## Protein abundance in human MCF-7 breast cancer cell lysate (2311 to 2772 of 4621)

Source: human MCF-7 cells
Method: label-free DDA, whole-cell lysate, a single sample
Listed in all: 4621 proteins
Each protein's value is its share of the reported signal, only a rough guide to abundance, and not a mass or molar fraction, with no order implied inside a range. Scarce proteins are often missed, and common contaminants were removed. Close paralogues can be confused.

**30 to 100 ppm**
COA6
MTPAP
PDCL3
PPIL4
WASF2

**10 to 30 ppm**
ABCF2
ABHD12
ABHD14B
ACACA
ACADM
ACBD5
ACOT2
ACOT8
ACP2
ACTR10
ACTR1B
ACTR5
ADAM10
AGFG1
AGK
AGL
AKAP1
AKAP8L
AKT1S1
ALCAM
ALG5
ALKBH5
AMPD2
APIP
ARFGEF1
ARID2
ARL6IP4
ARMC1
ASF1B
ASL
ATF7IP
ATG3
ATP5F1D
ATP5MF
ATP6V0A1
BABAM2
BCKDK
BCL7C
BID
BLOC1S2
BOD1L1
BOLA1
BPHL
BRCC3
BRIP1
BROX
BUD23
BZW2
C11orf68
C11orf98
C5orf22
C9orf78
CA12
CA5B
CAB39
CCDC25
CCDC43
CCDC97
CD44
CDC27
CDC42BPB
CDK7
CEBPB
CEBPZ
CENPE
CERT1
CFDP1
CGGBP1
CHCHD3
CHMP6
CIAO1
CLGN
CNNM4
CNOT3
COA4
COMMD9
COPS9
COQ5
COQ9
COX7A2L
CPOX
CREB1
CRELD2
CSNK1D
CSNK1G3
CUL4A
CWF19L1
D2HGDH
DAG1
DCK
DCTN1
DDX19B
DHRS7
DLG3
DNAAF5
DNAJC1
DNAJC13
DNAJC9
DNLZ
DOHH
DPP9
DRAP1
DTD1
EAPP
EBNA1BP2
EED
EHD4
EIF2B2
EIF2D
EIF4EBP1
EMC7
EML3
ENAH
EPB41L5
EPHA4
EPHX1
EPM2AIP1
EPN2
EPS8
EPS8L1
ERAL1
ERAP1
ERMP1
EXOSC6
FAH
FAM3C
FECH
FKBP11
FLAD1
FLOT1
FMR1
FNBP4
FOXK1
FXR2
GAK
GALNT2
GALNT7
GATC
GDPD3
GINS2
GINS3
GLTP
GOLGA1
GOSR2
GRN
GSE1
GSKIP
GTF3C3
GUK1
H6PD
HDDC3
HMG20A
HPCAL1
HS1BP3
HSDL1
HTRA2
IBA57
IFT25
IGF1R
IGSF3
IMP3
IMPA1
IMPDH1
INPPL1
INTS11
INTS13
INTS14
INTS9
IPO9
IRF2BP1
IRS1
ITGAV
ITPA
KDM3B
KIAA1217
KIF21A
KIF4A
KLHDC4
LAD1
LAMB2
LAMP1
LARS2
LCMT1
LGMN
LRATD2
LRSAM1
LRWD1
LZIC
MAGOH
MAN2A1
MAN2B1
MARCKS
MARK2
MARK3
MB
MBD2
MCAT
MCMBP
MCRIP1
ME2
MEAK7
METAP2
METTL1
METTL13
METTL3
MFF
MIA3
MICU2
MIDEAS
MISP
MORC2
MPRIP
MRFAP1
MRGBP
MRPL10
MRPL13
MRPL14
MRPL16
MRPL18
MRPL27
MRPL40
MRPL48
MRPL52
MRPL54
MRPL55
MRPS11
MRPS14
MRPS18A
MRPS21
MRPS30
MRPS33
MRPS6
MTHFS
MTIF2
MVK
MYO1D
MYO5C
NACC1
NADSYN1
NCAPG
NCBP3
NCOA3
NCOR2
NDUFA12
NDUFA6
NDUFB5
NDUFB7
NDUFS4
NDUFS5
NECAB1
NECTIN2
NELFCD
NFATC2IP
NFIC
NFKB1
NHERF2
NIPSNAP2
NMNAT1
NOL11
NOL6
NOTCH2
NUDT16L1
NUDT3
NUFIP2
NUP155
NUP205
NUP54
NUP58
OCIAD1
OCLN
ORC2
ORC3
ORC4
OSBP
OSBPL2
PACS1
PACSIN2
PAK1
PALLD
PANK4
PCCA
PCIF1
PCYT2
PDCD4
PDIA5
PEF1
PHF2
PHF23
PLBD1
POGLUT1
POLA1
POLE4
POLR1G
POLR2L
PPFIA1
PPM1B
PPP1R13L
PPP1R2
PPP2R5C
PPP2R5E
PRAF2
PRKAG1
PRMT3
PRRC2B
PRXL2A
PSME3IP1
PSME4
PSMG3
PTGR2
PTP4A2
PTPN2
PTPN23
PUDP
PWP2
PXN
QRICH1
QRSL1
RAB11FIP1
RABL3
RAI1
RARS2
RBM15
RBM27
RDH11
REL
RNASEH2A
RNF213
RNF40
ROCK2
RPF2
RPL7L1
RPRD1A
RRAS
RRP1B
RTCA
RTF1
RTN4IP1
RUFY1
S100A16
S100P
SAMD1
SCAF4
SCAMP1
SCCPDH
SCO1
SCOC
SCYL1
SDF2
SEPTIN10
SFXN2
SHROOM2
SLC25A13
SLC27A4
SLC44A2
SLC9A1
SMG8
SMG9
SNAPIN
SPATA20
SPIN1
SPINT1
SRPK2
SRSF4
SSNA1
SSR1
SSU72
STAMBP
STK3
STRN4
STX4
STX5
STXBP2
SUDS3
SUGP1
SULF2
SULT1A3
SUOX
SUPT16H
SVIL
SYMPK
SYNJ2BP
SYPL1
SYTL4
TAF4
TAMM41
TANC2
TBC1D10B
TBC1D15
TBL2
TBL3
TCAF1
TCF25
TES
TEX10
TIMM50
TIPRL
TJP3
TLE1
TLK2
TMA16
TMCO1
TMX2
TNPO3
TOM1L1
TOR1AIP2
TP53RK
TPMT
TPP1
TPRN
TRIAP1
TRIP11
TRMT5
TRMT6
TRMT61A
TUBB6
TXLNA
UAP1L1
UBA5
UBE2A
UBE2G2
UBE2Z
UBL4A
UBP1
UBR4
UBXN1
USO1
USP13
USP32
USP4
UTP14A
VAMP3
VAMP7
VPS26B
VPS4A
VPS4B
WDR26
WDR3
WDR36
WDR4
WDR43
WDR74
WFS1
YJU2
YME1L1
YTHDF2
YTHDF3
ZBTB7A
ZC3HAV1
ZCCHC8
ZFPL1
ZMYM2
ZMYM3
ZNF148
ZNF346
ZNF428
ZNF595
ZRANB2